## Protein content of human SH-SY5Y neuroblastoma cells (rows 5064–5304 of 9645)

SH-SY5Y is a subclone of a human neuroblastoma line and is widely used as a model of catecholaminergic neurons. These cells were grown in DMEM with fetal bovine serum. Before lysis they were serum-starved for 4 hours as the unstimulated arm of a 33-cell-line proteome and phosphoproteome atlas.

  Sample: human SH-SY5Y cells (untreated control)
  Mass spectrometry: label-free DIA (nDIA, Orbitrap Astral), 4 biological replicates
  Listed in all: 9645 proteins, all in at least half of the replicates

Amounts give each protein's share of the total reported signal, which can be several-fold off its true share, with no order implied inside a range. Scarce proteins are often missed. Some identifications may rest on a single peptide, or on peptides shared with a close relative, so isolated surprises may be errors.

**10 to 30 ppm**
Gene,Protein
ABHD5,1-acylglycerol-3-phosphate O-acyltransferase ABHD5
ABL2,Tyrosine-protein kinase ABL2
ACAP2,"Arf-GAP with coiled-coil, ANK repeat and PH domain-containing protein 2"
ACE,Angiotensin-converting enzyme
ACTR8,Actin-related protein 8
AKTIP,AKT-interacting protein
AMMECR1L,AMMECR1-like protein
ANGEL2,Protein angel homolog 2
AP3M2,AP-3 complex subunit mu-2
AP4B1,AP-4 complex subunit beta-1
APLP2,Amyloid beta precursor like protein 2
ARG2,"Arginase-2, mitochondrial"
ARL6IP1,ADP-ribosylation factor-like protein 6-interacting protein 1
ASXL2,Putative Polycomb group protein ASXL2
ATAT1,Alpha-tubulin N-acetyltransferase 1
ATG12,Ubiquitin-like protein ATG12
B4GALT7,"Beta-1,4-galactosyltransferase 7"
BAG1,BAG family molecular chaperone regulator 1
BAK1,Bcl-2 homologous antagonist/killer
BBS7,BBSome complex member BBS7
BCKDHB,"2-oxoisovalerate dehydrogenase subunit beta, mitochondrial"
BLM,RecQ-like DNA helicase BLM
C11orf68,UPF0696 protein C11orf68
CAAP1,Caspase activity and apoptosis inhibitor 1
CABIN1,Calcineurin-binding protein cabin-1
CARD19,Caspase recruitment domain-containing protein 19
CCDC71,Coiled-coil domain-containing protein 71
CCDC85C,Coiled-coil domain-containing protein 85C
CCDC92,Coiled-coil domain-containing protein 92
CD44,CD44 antigen
CDC7,Cell division cycle 7-related protein kinase
CDKN2C,Cyclin-dependent kinase 4 inhibitor C
CENPL,Centromere protein L
CENPS,Centromere protein S
CLGN,Calmegin
CNOT6L,CCR4-NOT transcription complex subunit 6-like
COG8,Conserved oligomeric Golgi complex subunit 8
COLEC11,Collectin-11
COQ7,"NADPH-dependent 3-demethoxyubiquinone 3-hydroxylase, mitochondrial"
CORO2A,Coronin-2A
CPLX1,Complexin-1
CPNE2,Copine-2
CRACD,Capping protein-inhibiting regulator of actin dynamics
CTDNEP1,CTD nuclear envelope phosphatase 1
CTU2,Cytoplasmic tRNA 2-thiolation protein 2
CWC25,Pre-mRNA-splicing factor CWC25 homolog
CYP20A1,Cytochrome P450 20A1
DAB2IP,Disabled homolog 2-interacting protein
DAXX,Death domain-associated protein 6
DCAF8,DDB1- and CUL4-associated factor 8
DENND4C,DENN domain-containing protein 4C
DGUOK,"Deoxyguanosine kinase, mitochondrial"
DHRS7B,Dehydrogenase/reductase SDR family member 7B
DHX35,Probable ATP-dependent RNA helicase DHX35
DICER1,Endoribonuclease Dicer
DNAJB12,DnaJ homolog subfamily B member 12
DUS1L,tRNA-dihydrouridine(16/17) synthase [NAD(P)(+)]-like
ECT2,Protein ECT2
EDRF1,Erythroid differentiation-related factor 1
EHHADH,Peroxisomal bifunctional enzyme
ELAVL2,ELAV-like protein 2
ELP4,Elongator complex protein 4
ERCC4,DNA repair endonuclease XPF
ERMP1,Endoplasmic reticulum metallopeptidase 1
ETNK1,Ethanolamine kinase 1
FAM210A,Protein FAM210A
FAM83D,Protein FAM83D
FBXL15,F-box/LRR-repeat protein 15
FILIP1L,Filamin A-interacting protein 1-like
FLYWCH1,FLYWCH-type zinc finger-containing protein 1
FMNL3,Formin-like protein 3
FSAF1,40S small subunit processome assembly factor 1
GAP43,Neuromodulin
GATC,"Glutamyl-tRNA(Gln) amidotransferase subunit C, mitochondrial"
GCC2,GRIP and coiled-coil domain-containing protein 2
GEN1,Flap endonuclease GEN homolog 1
GFM2,"Ribosome-releasing factor 2, mitochondrial"
GHDC,GH3 domain-containing protein
GLT8D1,Glycosyltransferase 8 domain-containing protein 1
GOLGA3,Golgin subfamily A member 3
GOLGA4,Golgin subfamily A member 4
GTF2H3,General transcription factor IIH subunit 3
HAUS2,HAUS augmin-like complex subunit 2
HAUS8,HAUS augmin-like complex subunit 8
HDHD3,Haloacid dehalogenase-like hydrolase domain-containing protein 3
ID1,DNA-binding protein inhibitor ID-1
IFIT1,Antiviral innate immune response effector IFIT1
INO80,Chromatin-remodeling ATPase INO80
INTS2,Integrator complex subunit 2
ISL2,Insulin gene enhancer protein ISL-2
ISLR,Immunoglobulin superfamily containing leucine-rich repeat protein
ITSN2,Intersectin-2
KBTBD4,Kelch repeat and BTB domain-containing protein 4
KCNJ10,ATP-sensitive inward rectifier potassium channel 10
KCTD1,BTB/POZ domain-containing protein KCTD1
KDM5A,Lysine-specific demethylase 5A
KIFAP3,Kinesin-associated protein 3
KRIT1,Krev interaction trapped protein 1
KRT13,"Keratin, type I cytoskeletal 13"
KTI12,Protein KTI12 homolog
LCMT2,tRNA wybutosine-synthesizing protein 4
LENG8,Leukocyte receptor cluster member 8
LGMN,Legumain
LIG4,DNA ligase 4
LRCH4,Leucine-rich repeat and calponin homology domain-containing protein 4
LRIF1,Ligand-dependent nuclear receptor-interacting factor 1
LRRC14,Leucine-rich repeat-containing protein 14
LRRC42,Leucine-rich repeat-containing protein 42
LYSMD2,LysM and putative peptidoglycan-binding domain-containing protein 2
MAGI1,"Membrane-associated guanylate kinase, WW and PDZ domain-containing protein 1"
MAN1A1,"Mannosyl-oligosaccharide 1,2-alpha-mannosidase IA"
MAP4K3,Mitogen-activated protein kinase kinase kinase kinase 3
MAPK7,Mitogen-activated protein kinase 7
MARS2,"Methionine--tRNA ligase, mitochondrial"
MBD1,Methyl-CpG-binding domain protein 1
MED31,Mediator of RNA polymerase II transcription subunit 31
METTL14,N(6)-adenosine-methyltransferase non-catalytic subunit METTL14
METTL21A,Protein N-lysine methyltransferase METTL21A
MOCS3,Adenylyltransferase and sulfurtransferase MOCS3
MOSPD2,Motile sperm domain-containing protein 2
MPDZ,Multiple PDZ domain protein
MRPL32,Large ribosomal subunit protein bL32m
MRPS18C,Small ribosomal subunit protein bS18m
MZT1,Mitotic-spindle organizing protein 1
NAB1,NGFI-A-binding protein 1
NACAD,NAC-alpha domain-containing protein 1
NDUFS6,"NADH dehydrogenase [ubiquinone] iron-sulfur protein 6, mitochondrial"
NFKBIB,NF-kappa-B inhibitor beta
NOA1,Nitric oxide-associated protein 1
NOTCH2,Neurogenic locus notch homolog protein 2
NSMCE2,E3 SUMO-protein ligase NSE2
NSMCE4A,Non-structural maintenance of chromosomes element 4 homolog A
ODF2L,Protein BCAP
OPA3,Optic atrophy 3 protein
OSBP2,Oxysterol-binding protein 2
OSBPL3,Oxysterol-binding protein-related protein 3
PANK1,Pantothenate kinase 1
PANK3,Pantothenate kinase 3
PCIF1,mRNA (2'-O-methyladenosine-N(6)-)-methyltransferase
PCMTD2,Protein-L-isoaspartate O-methyltransferase domain-containing protein 2
PCYT1A,Choline-phosphate cytidylyltransferase A
PDCD2L,Programmed cell death protein 2-like
PDP1,"[Pyruvate dehydrogenase [acetyl-transferring]]-phosphatase 1, mitochondrial"
PDZD11,PDZ domain-containing protein 11
PEG10,Retrotransposon-derived protein PEG10
PEX16,Peroxisomal membrane protein PEX16
PEX3,Peroxisomal biogenesis factor 3
PGAP1,GPI inositol-deacylase
PHYHIPL,Phytanoyl-CoA hydroxylase-interacting protein-like
PIGBOS1,Protein PIGBOS1
PKMYT1,Membrane-associated tyrosine- and threonine-specific cdc2-inhibitory kinase
PLEKHA6,Pleckstrin homology domain-containing family A member 6
POLE4,DNA polymerase epsilon subunit 4
POLR3K,DNA-directed RNA polymerase III subunit RPC10
PPCDC,Phosphopantothenoylcysteine decarboxylase
PPM1L,Protein phosphatase 1L
PPP1R13B,Apoptosis-stimulating of p53 protein 1
PPP6R2,Serine/threonine-protein phosphatase 6 regulatory subunit 2
PRAME,Melanoma antigen preferentially expressed in tumors
PRKAA2,5'-AMP-activated protein kinase catalytic subunit alpha-2
PRKG1,cGMP-dependent protein kinase 1
PRTFDC1,Phosphoribosyltransferase domain-containing protein 1
PUS7L,Pseudouridylate synthase PUS7L
PYGL,"Glycogen phosphorylase, liver form"
QPCTL,Glutaminyl-peptide cyclotransferase-like protein
RAD51,DNA repair protein RAD51 homolog 1
RAD51C,DNA repair protein RAD51 homolog 3
RAP1GAP2,Rap1 GTPase-activating protein 2
RAP2C,Ras-related protein Rap-2c
RAPH1,Ras-associated and pleckstrin homology domains-containing protein 1
RASAL2,Ras GTPase-activating protein nGAP
RBM38,RNA-binding protein 38
RBPMS,RNA-binding protein with multiple splicing
RECQL5,ATP-dependent DNA helicase Q5
REEP6,Receptor expression-enhancing protein 6
RIOK2,Serine/threonine-protein kinase RIO2
RNF25,E3 ubiquitin-protein ligase RNF25
RNF31,E3 ubiquitin-protein ligase RNF31
RPS6KB2,Ribosomal protein S6 kinase beta-2
RRP36,Ribosomal RNA processing protein 36 homolog
SAC3D1,SAC3 domain-containing protein 1
SAMD4B,Protein Smaug homolog 2
SCYL3,Protein-associating with the carboxyl-terminal domain of ezrin
SDHAF4,"Succinate dehydrogenase assembly factor 4, mitochondrial"
SEC14L2,SEC14-like protein 2
SFXN2,Sideroflexin-2
SFXN4,Sideroflexin-4
SIRT2,NAD-dependent protein deacetylase sirtuin-2
SKA1,SKA complex subunit 1
SLC25A16,Solute carrier family 25 member 16
SLC25A17,Peroxisomal membrane protein PMP34
SLC27A3,Long-chain fatty acid transport protein 3
SLC38A2,Sodium-coupled neutral amino acid symporter 2
SMG6,Telomerase-binding protein EST1A
SMG9,Nonsense-mediated mRNA decay factor SMG9
SNX11,Sorting nexin-11
SNX18,Sorting nexin-18
SP1,Transcription factor Sp1
SPTY2D1,Protein SPT2 homolog
STX16,Syntaxin-16
SUN2,SUN domain-containing protein 2
SVIL,Supervillin
SYK,Tyrosine-protein kinase SYK
TADA1,Transcriptional adapter 1
TAF1C,TATA box-binding protein-associated factor RNA polymerase I subunit C
TAF7,Transcription initiation factor TFIID subunit 7
TANGO6,Transport and Golgi organization protein 6 homolog
TBC1D1,TBC1 domain family member 1
TBC1D17,TBC1 domain family member 17
TFDP1,Transcription factor Dp-1
TGFBRAP1,Transforming growth factor-beta receptor-associated protein 1
TMEM106B,Transmembrane protein 106B
TMEM223,Transmembrane protein 223
TMEM68,DGAT1/2-independent enzyme synthesizing storage lipids
TOPBP1,DNA topoisomerase 2-binding protein 1
TRABD,TraB domain-containing protein
TRAPPC12,Trafficking protein particle complex subunit 12
TRAPPC6B,Trafficking protein particle complex subunit 6B
TRIM3,Tripartite motif-containing protein 3
TSPAN14,Tetraspanin-14
TTC17,Tetratricopeptide repeat protein 17
TTC5,Tetratricopeptide repeat protein 5
TUT4,Terminal uridylyltransferase 4
TUT7,Terminal uridylyltransferase 7
UACA,Uveal autoantigen with coiled-coil domains and ankyrin repeats
UBE2D1,Ubiquitin-conjugating enzyme E2 D1
UBTD2,Ubiquitin domain-containing protein 2
UBXN4,UBX domain-containing protein 4
UCK1,Uridine-cytidine kinase 1
USP13,Ubiquitin carboxyl-terminal hydrolase 13
VPS13D,Intermembrane lipid transfer protein VPS13D
WDR41,WD repeat-containing protein 41
WDR45,WD repeat domain phosphoinositide-interacting protein 4
WDR47,WD repeat-containing protein 47
WDR89,WD repeat-containing protein 89
YAP1,Transcriptional coactivator YAP1
YJU2,Splicing factor YJU2
ZNF106,Zinc finger protein 106
ZNF148,Zinc finger protein 148
ZNF219,Zinc finger protein 219
ZNF24,Zinc finger protein 24